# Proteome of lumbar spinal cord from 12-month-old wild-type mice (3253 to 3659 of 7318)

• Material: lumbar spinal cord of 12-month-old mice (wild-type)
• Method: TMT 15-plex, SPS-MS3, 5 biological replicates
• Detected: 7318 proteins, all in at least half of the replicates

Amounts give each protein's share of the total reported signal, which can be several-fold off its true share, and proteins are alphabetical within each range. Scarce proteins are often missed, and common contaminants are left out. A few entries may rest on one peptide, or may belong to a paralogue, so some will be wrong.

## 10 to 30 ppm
• Abca5 (Cholesterol transporter ABCA5)
• Acad10 (Acyl-CoA dehydrogenase family member 10)
• Acp6 (Lysophosphatidic acid phosphatase type 6)
• Acsl4 (Long-chain-fatty-acid--CoA ligase 4)
• Actbl2 (Beta-actin-like protein 2)
• Adcy8 (Adenylate cyclase type 8)
• Adgrl3 (Adhesion G protein-coupled receptor L3)
• Adi1 (Acireductone dioxygenase)
• Aftph (Aftiphilin)
• Aifm2 (Ferroptosis suppressor protein 1)
• Ak5 (Adenylate kinase isoenzyme 5)
• Akr1b7 (Aldo-keto reductase family 1 member B7)
• Anpep (Aminopeptidase N)
• Antxr1 (Anthrax toxin receptor 1)
• Ap1s1 (AP-1 complex subunit sigma-1A)
• Ap3m1 (AP-3 complex subunit mu-1)
• Arfgef3 (Brefeldin A-inhibited guanine nucleotide-exchange protein 3)
• Arfip2 (Arfaptin-2)
• Arl6 (ADP-ribosylation factor-like protein 6)
• Armcx2 (Armadillo repeat-containing X-linked protein 2)
• Arsb (Arylsulfatase B)
• Arvcf (Splicing regulator ARVCF)
• Arxes1 (Adipocyte-related X-chromosome expressed sequence 1)
• Asap2 (Arf-GAP with SH3 domain, ANK repeat and PH domain-containing protein 2)
• Asph (Aspartyl/asparaginyl beta-hydroxylase)
• Astn2 (Astrotactin-2)
• Atat1 (Alpha-tubulin N-acetyltransferase 1)
• Atg2b (Autophagy-related protein 2 homolog B)
• Atg5 (Autophagy protein 5)
• Atp13a1 (Endoplasmic reticulum transmembrane helix translocase)
• Baiap2 (BAR/IMD domain-containing adapter protein 2)
• Bcar1 (Breast cancer anti-estrogen resistance protein 1)
• Bcat2 (Branched-chain-amino-acid aminotransferase, mitochondrial)
• Bclaf1 (Bcl-2-associated transcription factor 1)
• Bdh2 (Dehydrogenase/reductase SDR family member 6)
• Bltp3b (Bridge-like lipid transfer protein family member 3B)
• Bola3 (BolA-like protein 3)
• Cab39l (Calcium-binding protein 39-like)
• Cacnb4 (Voltage-dependent L-type calcium channel subunit beta-4)
• Calcrl (Calcitonin gene-related peptide type 1 receptor)
• Camkk2 (Calcium/calmodulin-dependent protein kinase kinase 2)
• Camlg (Guided entry of tail-anchored proteins factor CAMLG)
• Cavin2 (Caveolae-associated protein 2)
• Cbln1 (Cerebellin-1)
• Cbx5 (Chromobox protein homolog 5)
• Cc2d1a (Coiled-coil and C2 domain-containing protein 1A)
• Ccdc136 (Coiled-coil domain-containing protein 136)
• Ccdc177 (Coiled-coil domain-containing protein 177)
• Ccdc88a (Girdin)
• Ccny (Cyclin-Y)
• Cd2ap (CD2-associated protein)
• Cdc5l (Cell division cycle 5-like protein)
• Cdkn1b (Cyclin-dependent kinase inhibitor 1B)
• Cds1 (Phosphatidate cytidylyltransferase 1)
• Celf2 (CUGBP Elav-like family member 2)
• Cfh (Complement factor H)
• Chat (Choline O-acetyltransferase)
• Chdh (Choline dehydrogenase, mitochondrial)
• Chmp7 (Charged multivesicular body protein 7)
• Cldnd1 (Claudin domain-containing protein 1)
• Cmtm4 (CKLF-like MARVEL transmembrane domain-containing protein 4)
• Cmtr1 (Cap-specific mRNA (nucleoside-2'-O-)-methyltransferase 1)
• Cnot1 (CCR4-NOT transcription complex subunit 1)
• Cnpy4 (Protein canopy homolog 4)
• Cntf (Ciliary neurotrophic factor)
• Col3a1 (Collagen alpha-1(III) chain)
• Commd3 (COMM domain-containing protein 3)
• Cope (Coatomer subunit epsilon)
• Coq5 (2-methoxy-6-polyprenyl-1,4-benzoquinol methylase, mitochondrial)
• Cpne4 (Copine-4)
• Cptp (Ceramide-1-phosphate transfer protein)
• Crocc (Rootletin)
• Crybb1 (Beta-crystallin B1)
• Cryzl1 (Quinone oxidoreductase-like protein 1)
• Cspg4 (Chondroitin sulfate proteoglycan 4)
• Cstf2 (Cleavage stimulation factor subunit 2)
• Ctbp2 (C-terminal-binding protein 2)
• Ctsa (Lysosomal protective protein)
• Cyld (Ubiquitin carboxyl-terminal hydrolase CYLD)
• Cyp2s1 (Cytochrome P450 2S1)
• D17h6s53e (Uncharacterized protein C6orf47 homolog)
• Dap (Death-associated protein 1)
• Dars2 (Aspartate--tRNA ligase, mitochondrial)
• Dcakd (Dephospho-CoA kinase domain-containing protein)
• Dcun1d2 (DCN1-like protein 2)
• Ddhd2 (Triacylglycerol hydrolase DDHD2)
• Ddx3y (ATP-dependent RNA helicase DDX3Y)
• Dhrs7 (Dehydrogenase/reductase SDR family member 7)
• Dhx30 (ATP-dependent RNA helicase DHX30)
• Dhx36 (ATP-dependent DNA/RNA helicase DHX36)
• Diras1 (GTP-binding protein Di-Ras1)
• Dis3l2 (DIS3-like exonuclease 2)
• Dnajc19 (Mitochondrial import inner membrane translocase subunit TIM14)
• Dock7 (Dedicator of cytokinesis protein 7)
• Dpm1 (Dolichol-phosphate mannosyltransferase subunit 1)
• Dpp4 (Dipeptidyl peptidase 4)
• Dpp8 (Dipeptidyl peptidase 8)
• Dpp9 (Dipeptidyl peptidase 9)
• Drg1 (Developmentally-regulated GTP-binding protein 1)
• Dyrk2 (Dual specificity tyrosine-phosphorylation-regulated kinase 2)
• Ebp (3-beta-hydroxysteroid-Delta(8),Delta(7)-isomerase)
• Edc4 (Enhancer of mRNA-decapping protein 4)
• Eefsec (Selenocysteine-specific elongation factor)
• Ehbp1 (EH domain-binding protein 1)
• Eif2a (Eukaryotic translation initiation factor 2A)
• Eif2b4 (Translation initiation factor eIF2B subunit delta)
• Eif5b (Eukaryotic translation initiation factor 5B)
• Eipr1 (EARP and GARP complex-interacting protein 1)
• Elp2 (Elongator complex protein 2)
• Emc3 (ER membrane protein complex subunit 3)
• Emc7 (Endoplasmic reticulum membrane protein complex subunit 7)
• Emilin1 (EMILIN-1)
• Enpp2 (Autotaxin)
• Enpp4 (Bis(5'-adenosyl)-triphosphatase enpp4)
• Entpd5 (Ectonucleoside triphosphate diphosphohydrolase 5)
• Erbin (Erbin)
• Esyt2 (Extended synaptotagmin-2)
• Extl2 (Exostosin-like 2)
• Fam120c (Constitutive coactivator of PPAR-gamma-like protein 2)
• Fam131b (Protein FAM131B)
• Fam234b (Protein FAM234B)
• Fam91a1 (Protein FAM91A1)
• Fbll1 (RNA 2'-O-methyltransferase FBLL1)
• Fbxl20 (F-box/LRR-repeat protein 20)
• Fbxo7 (F-box only protein 7)
• Fdxr (NADPH:adrenodoxin oxidoreductase, mitochondrial)
• Fkbp5 (Peptidyl-prolyl cis-trans isomerase FKBP5)
• Foxred1 (FAD-dependent oxidoreductase domain-containing protein 1)
• Gab1 (GRB2-associated-binding protein 1)
• Gabarap (Gamma-aminobutyric acid receptor-associated protein)
• Gabra1 (Gamma-aminobutyric acid receptor subunit alpha-1)
• Galm (Galactose mutarotase)
• Gca (Grancalcin)
• Gdpgp1 (GDP-D-glucose phosphorylase 1)
• Ggact (Gamma-glutamylaminecyclotransferase)
• Gnb3 (Guanine nucleotide-binding protein G(I)/G(S)/G(T) subunit beta-3)
• Gng3 (Guanine nucleotide-binding protein G(I)/G(S)/G(O) subunit gamma-3)
• Gnpat (Dihydroxyacetone phosphate acyltransferase)
• Golga4 (Golgin subfamily A member 4)
• Gosr2 (Golgi SNAP receptor complex member 2)
• Gprasp1 (G-protein coupled receptor-associated sorting protein 1)
• Gpt2 (Alanine aminotransferase 2)
• Gtf2i (General transcription factor II-I)
• Gys1 (Glycogen [starch] synthase, muscle)
• H3c2 (Histone H3.2)
• Hax1 (HCLS1-associated protein X-1)
• Herc2 (E3 ubiquitin-protein ligase HERC2)
• Hexa (Beta-hexosaminidase subunit alpha)
• Hsd11b1 (11-beta-hydroxysteroid dehydrogenase 1)
• Htra1 (Serine protease HTRA1)
• Iah1 (Isoamyl acetate-hydrolyzing esterase 1 homolog)
• Icam2 (Intercellular adhesion molecule 2)
• Ighg2b (Immunoglobulin heavy constant gamma 2B)
• Ighv1-84 (Immunoglobulin heavy variable 1-84)
• Igsf11 (Immunoglobulin superfamily member 11)
• Ip6k1 (Inositol hexakisphosphate kinase 1)
• Itga7 (Integrin alpha-7)
• Itih5 (Inter-alpha-trypsin inhibitor heavy chain H5)
• Itpk1 (Inositol-tetrakisphosphate 1-kinase)
• Itpr1 (Inositol 1,4,5-trisphosphate-gated calcium channel ITPR1)
• Jpt2 (Jupiter microtubule associated homolog 2)
• Jup (Junction plakoglobin)
• Katnb1 (Katanin p80 WD40 repeat-containing subunit B1)
• Kcmf1 (E3 ubiquitin-protein ligase KCMF1)
• Kcnab1 (Voltage-gated potassium channel subunit beta-1)
• Kcnj16 (Inward rectifier potassium channel 16)
• Kctd16 (BTB/POZ domain-containing protein KCTD16)
• Kndc1 (Kinase non-catalytic C-lobe domain-containing protein 1)
• Kpna6 (Importin subunit alpha-7)
• Krr1 (KRR1 small subunit processome component homolog)
• Lbr (Delta(14)-sterol reductase LBR)
• Letmd1 (LETM1 domain-containing protein 1)
• Lin7a (Protein lin-7 homolog A)
• Lpcat2 (Lysophosphatidylcholine acyltransferase 2)
• Lpgat1 (Acyl-CoA:lysophosphatidylglycerol acyltransferase 1)
• Lpin1 (Phosphatidate phosphatase LPIN1)
• Lsm7 (U6 snRNA-associated Sm-like protein LSm7)
• Lyrm1 (LYR motif-containing protein 1)
• Lyrm9 (LYR motif-containing protein 9)
• Macrod2 (ADP-ribose glycohydrolase MACROD2)
• Mad1l1 (Mitotic spindle assembly checkpoint protein MAD1)
• Maged1 (Melanoma-associated antigen D1)
• Maip1 (m-AAA protease-interacting protein 1, mitochondrial)
• Map2k7 (Dual specificity mitogen-activated protein kinase kinase 7)
• Map3k4 (Mitogen-activated protein kinase kinase kinase 4)
• Marchf5 (E3 ubiquitin-protein ligase MARCHF5)
• Mark2 (Serine/threonine-protein kinase MARK2)
• Mboat7 (Membrane-bound acylglycerophosphatidylinositol O-acyltransferase MBOAT7)
• Mcat (Malonyl-CoA-acyl carrier protein transacylase, mitochondrial)
• Mios (GATOR2 complex protein MIOS)
• Mlst8 (Target of rapamycin complex subunit LST8)
• Mlycd (Malonyl-CoA decarboxylase, mitochondrial)
• Mms19 (MMS19 nucleotide excision repair protein homolog)
• Mob2 (MOB kinase activator 2)
• Mon1b (Vacuolar fusion protein MON1 homolog B)
• Mrpl24 (Large ribosomal subunit protein uL24m)
• Mrpl39 (Large ribosomal subunit protein mL39)
• Mrpl40 (Large ribosomal subunit protein mL40)
• Mrps11 (Small ribosomal subunit protein uS11m)
• Mrps15 (Small ribosomal subunit protein uS15m)
• Mrps18b (Small ribosomal subunit protein mS40)
• Mrps26 (Small ribosomal subunit protein mS26)
• Mrps30 (Large ribosomal subunit protein mL65)
• Mrps35 (Small ribosomal subunit protein mS35)
• Mrps6 (Small ribosomal subunit protein bS6m)
• Mrps9 (Small ribosomal subunit protein uS9m)
• Mtpn (Myotrophin)
• Myo1e (Unconventional myosin-Ie)
• Myof (Myoferlin)
• Naa10 (N-alpha-acetyltransferase 10)
• Naa25 (N-alpha-acetyltransferase 25, NatB auxiliary subunit)
• Nck1 (SH2/SH3 adapter protein Nck1)
• Nde1 (Nuclear distribution protein nudE homolog 1)
• Nectin1 (Nectin-1)
• Nes (Nestin)
• Nexn (Nexilin)
• Ngef (Ephexin-1)
• Nicn1 (Nicolin-1)
• Nisch (Nischarin)
• Nmt2 (Glycylpeptide N-tetradecanoyltransferase 2)
• Nolc1 (Nucleolar and coiled-body phosphoprotein 1)
• Npc1 (NPC intracellular cholesterol transporter 1)
• Npl (N-acetylneuraminate lyase)
• Nrdc (Nardilysin)
• Nt5e (5'-nucleotidase)
• Nudcd1 (NudC domain-containing protein 1)
• Nudt16 (U8 snoRNA-decapping enzyme)
• Nudt5 (ADP-sugar pyrophosphatase)
• Numbl (Numb-like protein)
• Nup93 (Nuclear pore complex protein Nup93)
• Osbpl8 (Oxysterol-binding protein-related protein 8)
• Oxnad1 (Oxidoreductase NAD-binding domain-containing protein 1)
• Oxsm (3-oxoacyl-[acyl-carrier-protein] synthase, mitochondrial)
• P06330 (Ig heavy chain V region AC38 205.12)
• Pcyt1a (Choline-phosphate cytidylyltransferase A)
• Pcyt1b (Choline-phosphate cytidylyltransferase B)
• Pdlim1 (PDZ and LIM domain protein 1)
• Pdzd8 (PDZ domain-containing protein 8)
• Phkg2 (Phosphorylase b kinase gamma catalytic chain, liver/testis isoform)
• Phlda3 (Pleckstrin homology-like domain family A member 3)
• Pi4k2a (Phosphatidylinositol 4-kinase type 2-alpha)
• Pianp (PILR alpha-associated neural protein)
• Pigk (GPI-anchor transamidase)
• Pigt (GPI-anchor transamidase component PIGT)
• Pik3c3 (Phosphatidylinositol 3-kinase catalytic subunit type 3)
• Pla2g7 (Platelet-activating factor acetylhydrolase)
• Plbd2 (Putative phospholipase B-like 2)
• Plcb3 (1-phosphatidylinositol 4,5-bisphosphate phosphodiesterase beta-3)
• Plekha6 (Pleckstrin homology domain-containing family A member 6)
• Plg (Plasminogen)
• Plod3 (Multifunctional procollagen lysine hydroxylase and glycosyltransferase LH3)
• Plxdc2 (Plexin domain-containing protein 2)
• Plxna1 (Plexin-A1)
• Pnn (Pinin)
• Pold1 (DNA polymerase delta catalytic subunit)
• Poldip2 (Polymerase delta-interacting protein 2)
• Polr2b (DNA-directed RNA polymerase II subunit RPB2)
• Ppcs (Phosphopantothenate--cysteine ligase)
• Ppih (Peptidyl-prolyl cis-trans isomerase H)
• Ppp1r12c (Protein phosphatase 1 regulatory subunit 12C)
• Ppp2cb (Serine/threonine-protein phosphatase 2A catalytic subunit beta isoform)
• Ppp2r5b (Serine/threonine-protein phosphatase 2A 56 kDa regulatory subunit beta isoform)
• Ppp4r4 (Serine/threonine-protein phosphatase 4 regulatory subunit 4)
• Ppp6r2 (Serine/threonine-protein phosphatase 6 regulatory subunit 2)
• Prkag2 (5'-AMP-activated protein kinase subunit gamma-2)
• Prkcg (Protein kinase C gamma type)
• Psph (Phosphoserine phosphatase)
• Ptcd3 (Small ribosomal subunit protein mS39)
• Ptpmt1 (Phosphatidylglycerophosphatase and protein-tyrosine phosphatase 1)
• Ptprf (Receptor-type tyrosine-protein phosphatase F)
• Pym1 (Partner of Y14 and mago)
• Q3UE31 (Uncharacterized protein KIAA0930 homolog)
• Q9D9H8 (Mitochondrial protein C2orf69 homolog)
• Rab27a (Ras-related protein Rab-27A)
• Rab28 (Ras-related protein Rab-28)
• Rab33b (Ras-related protein Rab-33B)
• Rab36 (Ras-related protein Rab-36)
• Rab9a (Ras-related protein Rab-9A)
• Rabgef1 (Rab5 GDP/GTP exchange factor)
• Rae1 (mRNA export factor)
• Ranbp6 (Ran-binding protein 6)
• Rap2b (Ras-related protein Rap-2b)
• Rasgrp2 (RAS guanyl-releasing protein 2)
• Rbm25 (RNA-binding protein 25)
• Rmc1 (Regulator of MON1-CCZ1 complex)
• Rmdn1 (Regulator of microtubule dynamics protein 1)
• Rnf114 (E3 ubiquitin-protein ligase RNF114)
• Rnmt (mRNA cap guanine-N(7) methyltransferase)
• Rps6ka3 (Ribosomal protein S6 kinase alpha-3)
• Rundc3a (RUN domain-containing protein 3A)
• Rwdd1 (RWD domain-containing protein 1)
• S100a16 (Protein S100-A16)
• Sar1b (Small COPII coat GTPase SAR1B)
• Sart3 (Spliceosome associated factor 3, U4/U6 recycling protein)
• Scfd2 (Sec1 family domain-containing protein 2)
• Scn8a (Sodium channel protein type 8 subunit alpha)
• Sco1 (Protein SCO1 homolog, mitochondrial)
• Sco2 (Protein SCO2 homolog, mitochondrial)
• Scrib (Protein scribble homolog)
• Scrn2 (Secernin-2)
• Scyl1 (N-terminal kinase-like protein)
• Sdhaf2 (Succinate dehydrogenase assembly factor 2, mitochondrial)
• Selenoo (Protein adenylyltransferase SelO, mitochondrial)
• Selenot (Thioredoxin reductase-like selenoprotein T)
• Serinc3 (Serine incorporator 3)
• Serpine2 (Glia-derived nexin)
• Setd3 (Actin-histidine N-methyltransferase)
• Sf1 (Splicing factor 1)
• Sf3a1 (Splicing factor 3A subunit 1)
• Sgcd (Delta-sarcoglycan)
• Sgsm1 (Small G protein signaling modulator 1)
• Sh2b1 (SH2B adapter protein 1)
• Sh3kbp1 (SH3 domain-containing kinase-binding protein 1)
• Shank1 (SH3 and multiple ankyrin repeat domains protein 1)
• Shfl (Shiftless antiviral inhibitor of ribosomal frameshifting protein homolog)
• Shh (Sonic hedgehog protein)
• Shmt1 (Serine hydroxymethyltransferase, cytosolic)
• Shoc2 (Leucine-rich repeat protein SHOC-2)
• Slc20a1 (Sodium-dependent phosphate transporter 1)
• Slc22a23 (Solute carrier family 22 member 23)
• Slc43a2 (Large neutral amino acids transporter small subunit 4)
• Slc4a2 (Anion exchange protein 2)
• Slitrk1 (SLIT and NTRK-like protein 1)
• Slmap (Sarcolemmal membrane-associated protein)
• Smarca5 (SWI/SNF-related matrix-associated actin-dependent regulator of chromatin subfamily A member 5)
• Smc3 (Structural maintenance of chromosomes protein 3)
• Smim12 (Small integral membrane protein 12)
• Smyd5 (Protein-lysine N-trimethyltransferase SMYD5)
• Snap23 (Synaptosomal-associated protein 23)
• Snf8 (Vacuolar-sorting protein SNF8)
• Snrpb2 (U2 small nuclear ribonucleoprotein B'')
• Snrpc (U1 small nuclear ribonucleoprotein C)
• Sorcs2 (VPS10 domain-containing receptor SorCS2)
• Sorl1 (Sortilin-related receptor)
• Spag1 (Sperm-associated antigen 1)
• Srp68 (Signal recognition particle subunit SRP68)
• Srsf4 (Serine/arginine-rich splicing factor 4)
• Ssbp1 (Single-stranded DNA-binding protein, mitochondrial)
• Stim1 (Stromal interaction molecule 1)
• Stom (Stomatin)
• Strip1 (Striatin-interacting protein 1)
• Strn4 (Striatin-4)
• Sugp2 (SURP and G-patch domain-containing protein 2)
• Supt5h (Transcription elongation factor SPT5)
• Synpr (Synaptoporin)
• Szrd1 (SUZ RNA-binding domain-containing)
• Tacc2 (Transforming acidic coiled-coil-containing protein 2)
• Tanc1 (Protein TANC1)
• Tax1bp3 (Tax1-binding protein 3)
• Tbc1d13 (TBC1 domain family member 13)
• Tbcel (Tubulin-specific chaperone cofactor E-like protein)
• Tbk1 (Serine/threonine-protein kinase TBK1)
• Tcerg1 (Transcription elongation regulator 1)
• Tesc (Calcineurin B homologous protein 3)
• Thtpa (Thiamine-triphosphatase)
• Thumpd1 (THUMP domain-containing protein 1)
• Tial1 (Nucleolysin TIAR)
• Tkfc (Triokinase/FMN cyclase)
• Tmcc2 (Transmembrane and coiled-coil domains protein 2)
• Tmed8 (Protein TMED8)
• Tmem143 (Transmembrane protein 143)
• Tmem205 (Transmembrane protein 205)
• Tmem245 (Transmembrane protein 245)
• Tmem278 (Transmembrane protein 278)
• Tmem63b (Mechanosensitive cation channel TMEM63B)
• Tmod1 (Tropomodulin-1)
• Tnc (Tenascin)
• Tnpo1 (Transportin-1)
• Tomm40l (Mitochondrial import receptor subunit TOM40B)
• Tph2 (Tryptophan 5-hydroxylase 2)
• Trappc11 (Trafficking protein particle complex subunit 11)
• Trappc12 (Trafficking protein particle complex subunit 12)
• Trappc6b (Trafficking protein particle complex subunit 6B)
• Trappc9 (Trafficking protein particle complex subunit 9)
• Trim16 (Tripartite motif-containing protein 16)
• Trim32 (E3 ubiquitin-protein ligase TRIM32)
• Trim36 (E3 ubiquitin-protein ligase Trim36)
• Tspo (Translocator protein)
• Ttbk1 (Tau-tubulin kinase 1)
• Ttc39b (Tetratricopeptide repeat protein 39B)
• Ttl (Tubulin--tyrosine ligase)
• Tubal3 (Tubulin alpha chain-like 3)
• Tubg2 (Tubulin gamma-2 chain)
• Ubac1 (Ubiquitin-associated domain-containing protein 1)
• Ubash3b (Ubiquitin-associated and SH3 domain-containing protein B)
• Ube2r2 (Ubiquitin-conjugating enzyme E2 R2)
• Ubl3 (Ubiquitin-like protein 3)
• Umps (Uridine 5'-monophosphate synthase)
• Unc13a (Protein unc-13 homolog A)
• Vamp3 (Vesicle-associated membrane protein 3)
• Vcam1 (Vascular cell adhesion protein 1)
• Vma21 (Vacuolar ATPase assembly integral membrane protein Vma21)
• Vps13a (Intermembrane lipid transfer protein VPS13A)
• Vps16 (Vacuolar protein sorting-associated protein 16 homolog)
• Vps18 (Vacuolar protein sorting-associated protein 18 homolog)
• Vps41 (Vacuolar protein sorting-associated protein 41 homolog)
• Vps52 (Vacuolar protein sorting-associated protein 52 homolog)
• Vtn (Vitronectin)
• Wdr11 (WD repeat-containing protein 11)
• Wdr41 (WD repeat-containing protein 41)
• Wdr5 (WD repeat-containing protein 5)
• Wdr54 (WD repeat-containing protein 54)
• Wwc2 (Protein WWC2)
• Yars2 (Tyrosine--tRNA ligase, mitochondrial)
• Yipf5 (Protein YIPF5)
• Zdhhc20 (Palmitoyltransferase ZDHHC20)
• Zfr (Zinc finger RNA-binding protein)